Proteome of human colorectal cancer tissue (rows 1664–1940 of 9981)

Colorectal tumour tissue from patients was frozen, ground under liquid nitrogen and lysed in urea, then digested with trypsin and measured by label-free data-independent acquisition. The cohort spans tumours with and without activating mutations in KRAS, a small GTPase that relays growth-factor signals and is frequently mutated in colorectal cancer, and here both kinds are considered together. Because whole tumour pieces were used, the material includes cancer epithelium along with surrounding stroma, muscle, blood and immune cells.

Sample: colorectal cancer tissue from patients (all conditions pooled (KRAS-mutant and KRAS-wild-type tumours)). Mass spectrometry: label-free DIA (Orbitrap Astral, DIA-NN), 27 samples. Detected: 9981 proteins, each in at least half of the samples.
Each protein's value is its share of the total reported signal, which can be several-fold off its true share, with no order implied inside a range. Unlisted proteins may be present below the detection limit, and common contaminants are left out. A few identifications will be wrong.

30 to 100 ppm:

| Gene name | Protein |
| --- | --- |
| ABCE1 | ATP-binding cassette sub-family E member 1 |
| ABHD10 | Palmitoyl-protein thioesterase ABHD10, mitochondrial |
| ACAA1 | 3-ketoacyl-CoA thiolase, peroxisomal |
| ACBD3 | Golgi resident protein GCP60 |
| ACIN1 | Apoptotic chromatin condensation inducer 1 |
| ACOT9 | Acyl-coenzyme A thioesterase 9, mitochondrial |
| ACY1 | Aminoacylase-1 |
| ADAR | Double-stranded RNA-specific adenosine deaminase |
| ADIRF | Adipogenesis regulatory factor |
| AHCYL1 | S-adenosylhomocysteine hydrolase-like protein 1 |
| AIP | AH receptor-interacting protein |
| AKR1B10 | Aldo-keto reductase family 1 member B10 |
| AKR1D1 | Aldo-keto reductase family 1 member D1 |
| ALDOC | Fructose-bisphosphate aldolase C |
| ALG5 | Dolichyl-phosphate beta-glucosyltransferase |
| AMPD2 | AMP deaminase 2 |
| ANKRD30B | Ankyrin repeat domain-containing protein 30B |
| AP1G1 | AP-1 complex subunit gamma-1 |
| AP2S1 | AP-2 complex subunit sigma |
| ARHGAP12 | Rho GTPase-activating protein 12 |
| ARHGEF1 | Rho guanine nucleotide exchange factor 1 |
| ARHGEF2 | Rho guanine nucleotide exchange factor 2 |
| ASCC3 | Activating signal cointegrator 1 complex subunit 3 |
| ASPH | Aspartyl/asparaginyl beta-hydroxylase |
| ASTE1 | Single-strand DNA endonuclease ASTE1 |
| ATAD3A | ATPase family AAA domain-containing protein 3A |
| ATP2A3 | Sarcoplasmic/endoplasmic reticulum calcium ATPase 3 |
| ATP6V1E1 | V-type proton ATPase subunit E 1 |
| ATP6V1G1 | V-type proton ATPase subunit G 1 |
| BACC1 | BPTF-associated chromatin complex component 1 |
| BCLAF1 | Bcl-2-associated transcription factor 1 |
| BLMH | Bleomycin hydrolase |
| BROX | BRO1 domain-containing protein BROX |
| BTF3L4 | Transcription factor BTF3 homolog 4 |
| C1R | Complement C1r subcomponent |
| C1S | Complement C1s subcomponent |
| CAD | Multifunctional protein CAD |
| CARS1 | Cysteine--tRNA ligase, cytoplasmic |
| CASP6 | Caspase-6 |
| CBX1 | Chromobox protein homolog 1 |
| CBX5 | Chromobox protein homolog 5 |
| CCDC47 | PAT complex subunit CCDC47 |
| CD74 | HLA class II histocompatibility antigen gamma chain |
| CEPT1 | Choline/ethanolaminephosphotransferase 1 |
| CHD4 | Chromodomain-helicase-DNA-binding protein 4 |
| CHMP2A | Charged multivesicular body protein 2a |
| CHMP3 | Charged multivesicular body protein 3 |
| CMAS | N-acylneuraminate cytidylyltransferase |
| CNBP | CCHC-type zinc finger nucleic acid binding protein |
| CNPY3 | Protein canopy homolog 3 |
| COA6 | Cytochrome c oxidase assembly factor 6 homolog |
| COL15A1 | Collagen alpha-1(XV) chain |
| COLGALT1 | Procollagen galactosyltransferase 1 |
| COPS6 | COP9 signalosome complex subunit 6 |
| COPS8 | COP9 signalosome complex subunit 8 |
| CPOX | Oxygen-dependent coproporphyrinogen-III oxidase, mitochondrial |
| CRKL | Crk-like protein |
| CRYL1 | Lambda-crystallin homolog |
| CSDE1 | Cold shock domain-containing protein E1 |
| CSRP2 | Cysteine and glycine-rich protein 2 |
| CTSL | Procathepsin L |
| DCTD | Deoxycytidylate deaminase |
| DCTN3 | Dynactin subunit 3 |
| DIABLO | Diablo IAP-binding mitochondrial protein |
| DNAJA1 | DnaJ homolog subfamily A member 1 |
| DNAJC8 | DnaJ homolog subfamily C member 8 |
| DNAJC9 | DnaJ homolog subfamily C member 9 |
| DPEP1 | Dipeptidase 1 |
| DPP4 | Dipeptidyl peptidase 4 |
| DPP7 | Dipeptidyl peptidase 2 |
| DSC2 | Desmocollin-2 |
| DYNC1I2 | Cytoplasmic dynein 1 intermediate chain 2 |
| EIF3C | Eukaryotic translation initiation factor 3 subunit C |
| EIF3E | Eukaryotic translation initiation factor 3 subunit E |
| EIF3H | Eukaryotic translation initiation factor 3 subunit H |
| EIF5B | Eukaryotic translation initiation factor 5B |
| EMC2 | ER membrane protein complex subunit 2 |
| EPB41 | Protein 4.1 |
| ERGIC3 | Endoplasmic reticulum-Golgi intermediate compartment protein 3 |
| ERMP1 | Endoplasmic reticulum metallopeptidase 1 |
| EXOSC6 | Exosome complex component MTR3 |
| FABP4 | Fatty acid-binding protein, adipocyte |
| FAF2 | FAS-associated factor 2 |
| FAM98B | Protein FAM98B |
| FBLN2 | Fibulin-2 |
| FBXO22 | F-box only protein 22 |
| FDXR | NADPH:adrenodoxin oxidoreductase, mitochondrial |
| FERMT3 | Fermitin family homolog 3 |
| FKBP9 | Peptidyl-prolyl cis-trans isomerase FKBP9 |
| FXR1 | RNA-binding protein FXR1 |
| GCDH | Glutaryl-CoA dehydrogenase, mitochondrial |
| GHITM | Growth hormone-inducible transmembrane protein |
| GNA11 | Guanine nucleotide-binding protein subunit alpha-11 |
| GPD1L | Glycerol-3-phosphate dehydrogenase 1-like protein |
| GSTM3 | Glutathione S-transferase Mu 3 |
| GTF2I | General transcription factor II-I |
| HCLS1 | Hematopoietic lineage cell-specific protein |
| HDAC1 | Histone deacetylase 1 |
| HGS | Hepatocyte growth factor-regulated tyrosine kinase substrate |
| HK2 | Hexokinase-2 |
| HSD11B2 | 11-beta-hydroxysteroid dehydrogenase type 2 |
| IAH1 | Isoamyl acetate-hydrolyzing esterase 1 homolog |
| IDE | Insulin-degrading enzyme |
| IDI1 | Isopentenyl-diphosphate Delta-isomerase 1 |
| IGF2R | Cation-independent mannose-6-phosphate receptor |
| IGHMBP2 | DNA-binding protein SMUBP-2 |
| IGHV1-18 | Immunoglobulin heavy variable 1-18 |
| IGHV6-1 | Immunoglobulin heavy variable 6-1 |
| IGLV3-10 | Immunoglobulin lambda variable 3-10 |
| IGLV3-25 | Immunoglobulin lambda variable 3-25 |
| IGLV4-69 | Immunoglobulin lambda variable 4-69 |
| IPO5 | Importin-5 |
| IRF2BP2 | Interferon regulatory factor 2-binding protein 2 |
| ITGA1 | Integrin alpha-1 |
| ITGAV | Integrin alpha-V |
| ITGB2 | Integrin beta-2 |
| ITGB6 | Integrin beta-6 |
| KIF4A | Chromosome-associated kinesin KIF4A |
| KLC4 | Kinesin light chain 4 |
| LAMA5 | Laminin subunit alpha-5 |
| LAMTOR5 | Ragulator complex protein LAMTOR5 |
| LARS1 | Leucine--tRNA ligase, cytoplasmic |
| LGMN | Legumain |
| LMCD1 | LIM and cysteine-rich domains protein 1 |
| LMO7 | LIM domain only protein 7 |
| LNPEP | Leucyl-cystinyl aminopeptidase |
| LRBA | Lipopolysaccharide-responsive and beige-like anchor protein |
| LRP1 | Prolow-density lipoprotein receptor-related protein 1 |
| LRRC47 | Leucine-rich repeat-containing protein 47 |
| LSM4 | U6 snRNA-associated Sm-like protein LSm4 |
| LSM8 | U6 snRNA-associated Sm-like protein LSm8 |
| MAGED2 | Melanoma-associated antigen D2 |
| MAOB | Amine oxidase [flavin-containing] B |
| MCAM | Cell surface glycoprotein MUC18 |
| MCCC2 | Methylcrotonoyl-CoA carboxylase beta chain, mitochondrial |
| MCM7 | DNA replication licensing factor MCM7 |
| MCTS1 | Malignant T-cell-amplified sequence 1 |
| MCU | Calcium uniporter protein, mitochondrial |
| MEMO1 | Protein MEMO1 |
| METAP1 | Methionine aminopeptidase 1 |
| MIX23 | Protein MIX23 |
| MOGS | Mannosyl-oligosaccharide glucosidase |
| MRPL17 | Large ribosomal subunit protein bL17m |
| MRPL19 | Large ribosomal subunit protein bL19m |
| MT-CO1 | Cytochrome c oxidase subunit 1 |
| MX1 | Interferon-induced GTP-binding protein Mx1 |
| MYCBP | c-Myc-binding protein |
| MYO1B | Unconventional myosin-Ib |
| MYO6 | Unconventional myosin-VI |
| NAT10 | RNA cytidine acetyltransferase |
| NCF2 | Neutrophil cytosol factor 2 |
| NDUFA11 | NADH dehydrogenase [ubiquinone] 1 alpha subcomplex subunit 11 |
| NDUFA12 | NADH dehydrogenase [ubiquinone] 1 alpha subcomplex subunit 12 |
| NDUFA6 | NADH dehydrogenase [ubiquinone] 1 alpha subcomplex subunit 6 |
| NDUFAF2 | NADH dehydrogenase [ubiquinone] 1 alpha subcomplex assembly factor 2 |
| NDUFB1 | NADH dehydrogenase [ubiquinone] 1 beta subcomplex subunit 1 |
| NDUFS7 | NADH dehydrogenase [ubiquinone] iron-sulfur protein 7, mitochondrial |
| NIPSNAP1 | Protein NipSnap homolog 1 |
| NMT1 | Glycylpeptide N-tetradecanoyltransferase 1 |
| NOL12 | Nucleolar protein 12 |
| NOLC1 | Nucleolar and coiled-body phosphoprotein 1 |
| NQO1 | NAD(P)H dehydrogenase [quinone] 1 |
| NT5C3A | Cytosolic 5'-nucleotidase 3A |
| NUCB2 | Nucleobindin-2 |
| NUMA1 | Nuclear mitotic apparatus protein 1 |
| NUP205 | Nuclear pore complex protein Nup205 |
| NUP93 | Nuclear pore complex protein Nup93 |
| OAT | Ornithine aminotransferase, mitochondrial |
| OCIAD2 | OCIA domain-containing protein 2 |
| OPA1 | Dynamin-like GTPase OPA1, mitochondrial |
| PABPC4 | Polyadenylate-binding protein 4 |
| PADI2 | Protein-arginine deiminase type-2 |
| PARP4 | Protein mono-ADP-ribosyltransferase PARP4 |
| PBDC1 | Protein PBDC1 |
| PCCA | Propionyl-CoA carboxylase alpha chain, mitochondrial |
| PFDN1 | Prefoldin subunit 1 |
| PHF5A | PHD finger-like domain-containing protein 5A |
| PHPT1 | 14 kDa phosphohistidine phosphatase |
| PITPNA | Phosphatidylinositol transfer protein alpha isoform |
| PLBD1 | Phospholipase B-like 1 |
| PLGRKT | Plasminogen receptor (KT) |
| PMPCA | Mitochondrial-processing peptidase subunit alpha |
| PNPT1 | Polyribonucleotide nucleotidyltransferase 1, mitochondrial |
| PON2 | Paraoxonase |
| PPCS | Phosphopantothenate--cysteine ligase |
| PPID | Peptidyl-prolyl cis-trans isomerase D |
| PREB | Guanine nucleotide-exchange factor SEC12 |
| PRMT5 | Protein arginine N-methyltransferase 5 |
| PSMD6 | 26S proteasome non-ATPase regulatory subunit 6 |
| PSMF1 | Proteasome inhibitor PI31 subunit |
| PTPN6 | Tyrosine-protein phosphatase non-receptor type 6 |
| PTPRC | Receptor-type tyrosine-protein phosphatase C |
| PURA | Transcriptional activator protein Pur-alpha |
| QPRT | Nicotinate-nucleotide pyrophosphorylase [carboxylating] |
| RAB1A | Ras-related protein Rab-1A |
| RAB21 | Ras-related protein Rab-21 |
| RAB27A | Ras-related protein Rab-27A |
| RBBP7 | Histone-binding protein RBBP7 |
| RBM12 | RNA-binding protein 12 |
| RBM39 | RNA-binding protein 39 |
| RBM4 | RNA-binding protein 4 |
| RBX1 | E3 ubiquitin-protein ligase RBX1 |
| RCC1 | Regulator of chromosome condensation |
| RCN3 | Reticulocalbin-3 |
| RER1 | Protein RER1 |
| RGPD3 | RanBP2-like and GRIP domain-containing protein 3 |
| RNASE2 | Non-secretory ribonuclease |
| RNASE3 | Eosinophil cationic protein |
| RNASEH2A | Ribonuclease H2 subunit A |
| RNPS1 | RNA-binding protein with serine-rich domain 1 |
| RPE | Ribulose-phosphate 3-epimerase |
| RPIA | Ribose-5-phosphate isomerase |
| RPS29 | Small ribosomal subunit protein uS14 |
| RRM1 | Ribonucleoside-diphosphate reductase large subunit |
| RSL1D1 | Ribosomal L1 domain-containing protein 1 |
| S100A14 | Protein S100-A14 |
| SAE1 | SUMO-activating enzyme subunit 1 |
| SAMM50 | Sorting and assembly machinery component 50 homolog |
| SCFD1 | Sec1 family domain-containing protein 1 |
| SDF2L1 | Stromal cell-derived factor 2-like protein 1 |
| SDHC | Succinate dehydrogenase cytochrome b560 subunit, mitochondrial |
| SEC11C | Signal peptidase complex catalytic subunit SEC11C |
| SEC61G | Protein transport protein Sec61 subunit gamma |
| SEPTIN6 | Septin-6 |
| SERPINF1 | Pigment epithelium-derived factor |
| SFXN3 | Sideroflexin-3 |
| SGPL1 | Sphingosine-1-phosphate lyase 1 |
| SHFL | Shiftless antiviral inhibitor of ribosomal frameshifting protein |
| SLC12A7 | Solute carrier family 12 member 7 |
| SLC44A1 | Choline transporter-like protein 1 |
| SMC1A | Structural maintenance of chromosomes protein 1A |
| SMS | Spermine synthase |
| SNRNP40 | U5 small nuclear ribonucleoprotein 40 kDa protein |
| SPINK4 | Serine protease inhibitor Kazal-type 4 |
| SRP54 | Signal recognition particle subunit SRP54 |
| SRP68 | Signal recognition particle subunit SRP68 |
| SRRM2 | Serine/arginine repetitive matrix protein 2 |
| SRSF9 | Serine/arginine-rich splicing factor 9 |
| STT3B | Dolichyl-diphosphooligosaccharide--protein glycosyltransferase subunit STT3B |
| STX12 | Syntaxin-12 |
| SULT1A3/SULT1A4 | Sulfotransferase 1A3 |
| SUMF2 | Inactive C-alpha-formylglycine-generating enzyme 2 |
| SYAP1 | Synapse-associated protein 1 |
| SYPL1 | Synaptophysin-like protein 1 |
| TAP2 | ABC-type antigen peptide transporter |
| TAX1BP3 | Tax1-binding protein 3 |
| TCEA1 | Transcription elongation factor A protein 1 |
| TCOF1 | Treacle protein |
| TIMM9 | Mitochondrial import inner membrane translocase subunit Tim9 |
| TMEM205 | Transmembrane protein 205 |
| TMEM33 | Transmembrane protein 33 |
| TNFAIP2 | Tumor necrosis factor alpha-induced protein 2 |
| TNPO1 | Transportin-1 |
| TOMM20 | Mitochondrial import receptor subunit TOM20 homolog |
| TP53I3 | Quinone oxidoreductase PIG3 |
| TPP2 | Tripeptidyl-peptidase 2 |
| TPR | Nucleoprotein TPR |
| TRMT10C | tRNA methyltransferase 10 homolog C |
| TSN | Translin |
| TSNAX | Translin-associated protein X |
| TTC1 | Tetratricopeptide repeat protein 1 |
| TUBB3 | Tubulin beta-3 chain |
| TXN2 | Thioredoxin, mitochondrial |
| UBQLN1 | Ubiquilin-1 |
| UCHL1 | Ubiquitin carboxyl-terminal hydrolase isozyme L1 |
| USP15 | Ubiquitin carboxyl-terminal hydrolase 15 |
| USP9X | Ubiquitin carboxyl-terminal hydrolase 9X |
| UTP18 | U3 small nucleolar RNA-associated protein 18 homolog |
| VAMP3 | Vesicle-associated membrane protein 3 |
| VAMP8 | Vesicle-associated membrane protein 8 |
| VWA1 | von Willebrand factor A domain-containing protein 1 |
| VWA5A | von Willebrand factor A domain-containing protein 5A |
| WDHD1 | WD repeat and HMG-box DNA-binding protein 1 |
| WDR82 | WD repeat-containing protein 82 |
| WDR87 | WD repeat-containing protein 87 |
| ZMPSTE24 | CAAX prenyl protease 1 homolog |
| ZNF207 | BUB3-interacting and GLEBS motif-containing protein ZNF207 |